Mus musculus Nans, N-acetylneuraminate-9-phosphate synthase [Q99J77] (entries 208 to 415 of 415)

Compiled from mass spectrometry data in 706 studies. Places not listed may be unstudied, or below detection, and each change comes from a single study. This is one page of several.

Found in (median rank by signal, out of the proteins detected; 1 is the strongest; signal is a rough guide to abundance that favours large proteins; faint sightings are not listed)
  hepatocytes  #1300 of 4900 (4 studies, 940 to 4000)
  testis  #1300 of 5200 (9 studies, middle half 920 to 1500)
  spinal cord neural stem cells  #1300 of 5400 (1 study)
  neural retina  #1400 of 6200 (2 studies, 1400 to 1500)
  cortical neurons  #1300 of 5400 (6 studies, 800 to 2300)
  immortalized macrophages  #1100 of 3400 (2 studies, 890 to 1300)
  forebrain  #1600 of 7600 (1 study)
  subcutaneous white adipose tissue  #1500 of 6100 (3 studies, 710 to 1700)
  embryo head  #1600 of 7400 (1 study)
  4-cell embryo  #780 of 1700 (4 studies, 500 to 960)
  glomerular endothelial cells  #1200 of 4000 (1 study)
  alveolar type 2 cells  #1200 of 3700 (1 study)
  MEF cells  #1400 of 5100 (1 study)
  forepaw  #1100 of 3500 (1 study)
  renal proximal tubule cells  #870 of 2000 (1 study)
  dorsal root ganglion  #1700 of 7900 (3 studies, 1400 to 1900)
  hippocampal neurons  #1600 of 7300 (2 studies, 1400 to 1900)
  osteoclasts  #1100 of 3400 (1 study)
  sperm  #1300 of 4200 (3 studies, 940 to 1300)
  gastric epithelial cells  #1300 of 4400 (1 study)
  lung tumor-derived cells  #840 of 1800 (1 study)
  bEnd.3 cells  #1400 of 5300 (2 studies, 1100 to 1800)
  thalamus  #1900 of 8800 (1 study)
  blood plasma  #750 of 1400 (3 studies, 440 to 820)
  C2C12 myotubes  #1200 of 3800 (3 studies, 1000 to 2500)
  morula  #990 of 2400 (4 studies, 750 to 1100)
  extensor digitorum longus muscle  #1200 of 3400 (2 studies, 860 to 1500)
  Neuro-2a cells  #1700 of 6900 (3 studies, 490 to 2700)
  hypothalamus  #1600 of 6200 (6 studies, 530 to 3200)
  MPC3 cells  #1000 of 2500 (1 study)
  naive CD4+ T cells  #1200 of 3500 (4 studies, 470 to 2400)
  retina  #1400 of 4500 (11 studies, middle half 1300 to 1500)
  flexor digitorum brevis muscle  #830 of 1700 (1 study)
  activated splenocytes  #1500 of 5000 (1 study)
  Pfa1 embryonic fibroblasts  #910 of 1900 (1 study)
  trachea  #750 of 1300 (1 study)
  primary hepatocytes  #1500 of 4900 (2 studies, 1300 to 1700)
  liver  #1500 of 5100 (77 studies, middle half 1300 to 1700)
  Y1 cells  #1300 of 3400 (1 study)
  liver-recruited macrophages  #1500 of 4600 (1 study)
  ML-1 cells  #1800 of 7000 (1 study)
  mIMCD-3 cells  #1500 of 5100 (2 studies, 1400 to 1600)
  round spermatids  #1700 of 6100 (2 studies, 1500 to 1900)
  neural stem cells  #1400 of 4000 (3 studies, 1000 to 1500)
  right atrium  #1600 of 5500 (1 study)
  ileum (Mus musculus with Schistosoma mansoni)  #720 of 1100 (1 study)
  hepatocellular carcinoma tumor  #730 of 1100 (1 study)
  kidney abscess (Mus musculus with Staphylococcus aureus)  #1000 of 2100 (1 study)
  gonadal white adipose tissue  #720 of 1000 (1 study)
  bone marrow-derived macrophages (Mus musculus with Mycobacterium avium)  #1000 of 2100 (1 study)
  left atrium  #1700 of 5500 (1 study)
  kidney glomerulus  #2100 of 8800 (1 study)
  cultured hippocampal neurons  #1500 of 4400 (1 study)
  KPK cells  #1400 of 3700 (1 study)
  pancreatic cancer cells  #1900 of 7100 (1 study)
  iKras PDAC cells  #1600 of 5100 (1 study)
  skin  #1200 of 2700 (3 studies, 810 to 1800)
  cortico-hippocampal neurons  #1400 of 3800 (1 study)
  astrocytes  #1900 of 6800 (2 studies, 450 to 3400)
  pulmonary artery smooth muscle cells  #1100 of 2200 (1 study)
  cerebellum  #1600 of 4500 (10 studies, middle half 1300 to 1900)
  cortex  #1500 of 4200 (3 studies, 1500 to 1800)
  olfactory bulb  #1700 of 4800 (2 studies, 1200 to 2100)
  kidney (Mus musculus with Mouse kidney parvovirus)  #1100 of 2100 (1 study)
  soleus muscle  #1600 of 4200 (7 studies, 970 to 2200)
  brain  #1800 of 5400 (39 studies, middle half 1500 to 2200)
  lens  #1400 of 3100 (2 studies, 1200 to 1500)
  tibialis anterior muscle  #1200 of 2500 (2 studies, 770 to 1700)
  frontal cortex  #1800 of 5400 (2 studies)
  skeletal muscle  #1400 of 3300 (13 studies, middle half 960 to 1600)
  prefrontal cortex  #1900 of 5600 (4 studies, 1600 to 3000)
  aorta  #1600 of 4200 (2 studies, 1100 to 2200)
  metaphase II oocytes  #1000 of 1600 (1 study)
  quadriceps muscle  #1400 of 3100 (3 studies, 1000 to 1600)
  striatum  #2000 of 6100 (6 studies, 1600 to 3200)
  heart left ventricle  #1800 of 4600 (4 studies, 1300 to 2300)
  back skin  #1600 of 3600 (1 study)
  forebrain excitatory neurons  #1800 of 4700 (1 study)
  adipose tissue  #2200 of 6500 (1 study)
  muscle satellite cells  #1400 of 2700 (1 study)
  mixed forebrain culture  #1500 of 3300 (1 study)
  tail tendon  #1300 of 2300 (1 study)
  right ventricle  #1900 of 5000 (2 studies)
  abscess interface (Mus musculus with Staphylococcus aureus)  #1300 of 2200 (1 study)
  left ventricle  #1900 of 4900 (4 studies, 1700 to 2100)
  cortical GFP-negative cells  #1700 of 3900 (2 studies, 1600 to 1900)
  brain endothelial cells  #2000 of 4900 (4 studies, 1600 to 2700)
  hippocampus  #1900 of 4800 (29 studies, middle half 1700 to 2300)
  heart  #1900 of 4500 (20 studies, middle half 1500 to 2200)
  ventral tegmental area  #1600 of 3200 (1 study)
  kidney  #2200 of 5800 (20 studies, middle half 1700 to 2400)
  cerebrospinal fluid  #1400 of 2500 (2 studies, 1400 to 1500)
  dentate gyrus  #2000 of 4700 (1 study)
  TtT/GF cells  #1300 of 2000 (1 study)
  inhibitory forebrain neurons  #1800 of 3800 (1 study)
  saliva  #1600 of 2700 (1 study)
  spinal cord  #1800 of 3400 (4 studies, 1100 to 2300)
  cerebral cortex  #2200 of 5000 (11 studies, middle half 1500 to 2200)
  kidney medullary cells  #2000 of 4200 (1 study)
  corpus callosum  #2200 of 5100 (2 studies)
  lymph node fibroblastic reticular cells  #1700 of 2800 (1 study)
  tendon  #1700 of 3000 (2 studies, 1100 to 2400)
  muscle-tendon junction  #1900 of 3400 (1 study)
  mesangial cells  #2000 of 3500 (1 study)
  medial prefrontal cortex  #1700 of 2400 (1 study)
  cardiomyocytes  #2600 of 5800 (2 studies, 1900 to 3300)
  KP-1 cells  #2100 of 3600 (1 study)
  brown adipose tissue  #2500 of 4700 (7 studies, 1500 to 3200)
  heart infarct border zone  #2000 of 2900 (1 study)
  activated CD4+ T cells  #2700 of 4600 (2 studies, 2400 to 2900)
  fetal liver HSPCs  #2500 of 3800 (1 study)
  mammary xenograft tumor (Homo sapiens with Mus musculus)  #3700 of 8100 (1 study)

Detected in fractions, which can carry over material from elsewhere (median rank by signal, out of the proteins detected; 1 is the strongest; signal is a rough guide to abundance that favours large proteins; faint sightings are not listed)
  MIN6 cells, culture medium  #130 of 1100 (1 study)
  bone marrow, cytoplasm  #410 of 7300 (1 study)
  C2C12 cells, cytoplasm  #450 of 6900 (1 study)
  embryonic fibroblasts, cytoplasm  #240 of 2000 (1 study)
  MH-S cells, extracellular vesicles  #480 of 4300 (1 study)
  MIN6 cells, extracellular vesicles  #250 of 1100 (1 study)
  brain microvessels, microvascular fragments  #780 of 9100 (1 study)
  mesothelial cells, cytosol  #570 of 4200 (1 study)
  E0771 LM2 cells, plasma membrane  #510 of 3300 (1 study)
  small intestinal epithelial cells, cytosol  #840 of 4900 (1 study)
  cancer-associated fibroblasts, culture medium  #700 of 3400 (1 study)
  primary myoblasts, cytoplasm  #740 of 3800 (1 study)
  MC3T3-E1 cells, matrix vesicles  #490 of 1600 (1 study)
  T-cell blasts, T-cell immunological synaptosomes  #730 of 3300 (1 study)
  embryonic stem cells, cytosol  #780 of 3300 (1 study)
  embryonic fibroblasts, membranes  #830 of 3700 (1 study)
  cortical neuron soma, soma  #1000 of 5800 (1 study)
  hepatic stellate cells, cytosol  #760 of 3100 (1 study)
  cortical neuron neurites, neurites  #990 of 4500 (1 study)
  lung, nuclear extract  #1300 of 7400 (1 study)
  bone marrow neutrophils, neutrophil extracellular traps  #1000 of 4600 (1 study)
  pancreas, soluble fraction  #970 of 4000 (1 study)
  cerebral cortex, cytosol  #1500 of 8200 (1 study)
  brain endothelial cells, extracellular vesicles  #1200 of 4900 (1 study)
  hippocampus, cytosol  #1500 of 7800 (1 study)
  liver, post-nuclear supernatant  #1100 of 3800 (1 study)
  stem cells, chromatin  #1200 of 4600 (1 study)
  bone marrow neutrophils, neutrophil extracellular traps (Mus musculus with SFTS virus)  #1200 of 4200 (1 study)
  liver, nuclear extract  #1500 of 6500 (1 study)
  liver, cytoplasm  #1500 of 6600 (1 study)
  bone marrow, membranes  #1700 of 8500 (1 study)
  early differentiated embryonic stem cells, chromatin  #1300 of 4200 (1 study)
  gonadal white adipocytes, culture medium  #1600 of 6900 (1 study)
  embryonic stem cells, chromatin  #2100 of 7900 (1 study)
  cerebral cortex, synaptoneurosomes  #2500 of 8600 (1 study)

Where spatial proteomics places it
  cytosol  kidney, RAW264.7 cells
  cytoplasm  liver

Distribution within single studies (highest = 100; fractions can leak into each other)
  right atrium 100, left atrium 76, right ventricle 52, left ventricle 49
  glomerular endothelial cells 100, podocytes 83, mesangial cells 36
  liver 100, brain 63, kidney 56
  spleen 100, thymus 74, lung 16, kidney 1
  large intestine 100, bone marrow 16, spleen 14, lung 12, down to kidney 5
  fractions of neural stem cells: cytosol 100, whole 47, nucleus 6
  fractions of 4T1 cells: small extracellular vesicles 100, large extracellular vesicles 86, 2800 g pellet 42, blebbisomes 21, down to motile vesicles 18

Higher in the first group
  secreted proteins in concentrated culture supernatant of mouse 9091 pancreatic cancer cells | trametinib plus nintedanib (3 days) vs untreated | 2.3x (n=3)
  secreted proteins in concentrated culture supernatant of mouse 9091 pancreatic cancer cells | trametinib plus nintedanib (7 days) vs untreated | 1.7x (n=3)
  aorta segments of adult male Ldlr-/- mice | angiotensin II infusion vs saline | 1.8x (n=48)
  aorta of Ldlr-deficient mice | high-fat diet vs regular chow diet, 6 months | 1.6x (n=4)
  interscapular brown adipose tissue of mice | high-fat diet vs normal chow diet | 1.4x (n=4)
  chromatin purified by SPACE from 46C mouse embryonic stem cells | 2i + LIF medium vs serum + LIF medium | 1.9x (n=2)
  epididymal visceral white adipose tissue of mice | 8 weeks high-fat diet vs 8 weeks regular chow | 2.5x (n=5)
  epididymal visceral white adipose tissue of mice | 4 weeks high-fat diet then 4 weeks chow vs 8 weeks regular chow | 1.7x (n=5)
  medium conditioned for 24 h by gonadal white adipose tissue adipocytes from high-fat-diet-fed mice | medium from Atg7 knockout adipocytes vs medium from wild type adipocytes, both on high-fat diet | 2x (n=4)
  kidney of adult mice | unilateral ureteral obstruction vs sham operation | 5.3x (n=5)
  cytoplasmic fraction of livers from 3-month-old C57BL/6 mice | hepatocyte-specific Atg7 knockout vs control | 1.6x
  primary hepatocytes isolated from liver of adult male C57BL/6NTac mice and 2D-cultured vs liver of adult male C57BL/6NTac mice | 24 h 2D culture of primary hepatocytes vs whole liver | 1.8x (n=8)
  right ventricle of mice | Pkp2 conditional knockout vs control | 1.5x (n=5)
  testis of 11-month-old male mice | human aromatase overexpression (AROM+) vs wild type | 1.6x (n=3)
  visceral white adipose tissue of adult male C57BL/6 mice | high-fat diet vs control diet | 1.7x (n=6)

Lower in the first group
  primary B cells from mouse lymph nodes, activated in culture | LPS + IL-4 stimulation vs naive | 1.7x (n=3)
  blastocysts from C57BL/6J female x PWK/PhJ male mice, cultured in vitro from 8-cell embryos vs full-grown oocytes of C57BL/6J female mice | blastocyst vs full-grown oocyte | 2x (n=2)
  brain of C57BL/6J mice | 4 weeks vs 1 week of age | 1.8x (n=9)
  CD8+ T cells from wild-type mice | CD3/CD28 stimulation for 48 h vs not stimulated, Foxk1 knockout | 1.7x (n=4)
  EpCAM+ colonic epithelial cells sorted from distal colon of C57BL/6 mice | wild-type C. rodentium-attached cells (6 dpi) vs uninfected | 1.8x (n=3)
  EpCAM+ colonic epithelial cells sorted from distal colon of C57BL/6 mice | CRM12 C. rodentium-attached cells (6 dpi) vs uninfected | 2.2x (n=3)
  mouse embryonic fibroblasts and early iPSC colonies during reprogramming with Yamanaka factors | CYLD-deficient vs wild-type, day 4 of reprogramming | 1.9x (n=3)
  mouse embryonic stem cell-derived gastruloids | 72 h vs 0 h | 1.5x (n=3)
  mouse embryonic stem cell-derived gastruloids | 48 h vs 0 h | 1.5x (n=3)
  intestinal epithelial cells isolated from the colon of mice | wild-type Citrobacter rodentium infection vs uninfected | 2.1x (n=2)
  liver of female Lal-/- (lysosomal acid lipase-deficient) mice | lanifibranor (30 mg/kg, 21 days) vs vehicle | 1.7x (n=4)
  oocyte-like cells (mini-oocytes) induced in culture from mouse embryonic stem cells vs fully grown oocytes collected from ovaries of mice | 8F mini-oocytes (day 21) vs in vivo fully grown oocytes | 1.7x (n=3)
  mouse NIH-3T3 fibroblasts | valinomycin with oleic acid vs valinomycin alone | 3.2x (n=3)
  sorted male germ cells from mouse testis | zygotene vs leptotene spermatocytes | 1.9x (n=3)
  subcutaneous white adipose tissue of male C57BL/6J mice | cold (5 °C) vs thermoneutral (30 °C), 3 weeks | 1.7x (n=5)

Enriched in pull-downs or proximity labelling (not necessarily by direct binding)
  anti-HA lysosome immunoprecipitates from mouse Neuro-2a neuroblastoma cells | TMEM192-3xHA anti-HA LysoIP vs untagged background, cells expressing human APOE3 | 1600x (n=3)

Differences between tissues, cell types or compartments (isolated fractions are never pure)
  extracellular vesicles from mouse 4T1 breast cancer cells | MoVes vs small EVs | 4.9x lower (n=3)
  extracellular vesicles from mouse 4T1 breast cancer cells | MoVes vs large EVs | 5.3x lower (n=3)
  Mus musculus | brain capillary fraction vs whole brain lysate | 4x lower (n=4)
  Mus musculus | secretory progenitors and deep crypt secretory cells vs stem cells | 2.6x higher (n=3)
  Mus musculus | GFP-positive interneurons vs GFP-negative cells, both from sham mice | 1.6x lower (n=6)
  Mus musculus | GFP-positive interneurons vs GFP-negative cells, both sham | 1.9x lower (n=6)
  Mus musculus | distal vs proximal colon epithelium | 1.5x higher (n=4)
  fractions of E14 mouse embryonic stem cells | nuclear extract vs cytosolic fraction | 4.6x lower (n=2)
  Mus musculus nuclear extract | kidney vs liver, ZT4 | 1.8x lower (n=3)
  Mus musculus nuclear extract | kidney vs liver, ZT7 | 2.6x lower (n=3)
  Mus musculus nuclear extract | kidney vs liver, ZT10 | 2.3x lower (n=3)
  Mus musculus | abscess vs cortex, 4 days post infection | quantified only in Abscess 4 dpi (n=3)
  heart tissue of mice | left atrium vs left ventricle | 1.6x higher (n=3)
  Mus musculus | liver vs brain | 1.6x higher (n=2)
  Mus musculus | lung vs kidney | 12x higher (n=3)
  Mus musculus | mesangial cells vs endothelial cells | 2.7x lower (n=5)
  mouse neural stem cells | nucleus vs whole cell input | 7.9x lower (n=4)
  mouse neural stem cells | nucleus vs cytosol | 17x lower (n=4)
  Mus musculus T-cell blasts | TIS vs parental cell lysate | 1.6x lower (n=3)
  Mus musculus T-cell blasts | exosomes vs parental cell lysate | 19x lower (n=3)
  Mus musculus T-cell blasts | exosomes vs parental cell lysate | 1.5x lower (n=3)